# SCO3658 (Putative aspartate aminotransferase) in Streptomyces coelicolor

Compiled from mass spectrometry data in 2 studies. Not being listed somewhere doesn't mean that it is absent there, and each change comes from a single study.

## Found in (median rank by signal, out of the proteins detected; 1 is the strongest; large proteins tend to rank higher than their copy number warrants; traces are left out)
- cultured cells; #640 of 1900 (2 studies, 510 to 780)

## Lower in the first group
- strain 2H1I vs wild type [Streptomyces coelicolor colonies grown on SFM agar]: 1.6-fold (n=3)
- strain 9H1A vs wild type [Streptomyces coelicolor colonies grown on SFM agar]: 1.7-fold (n=3)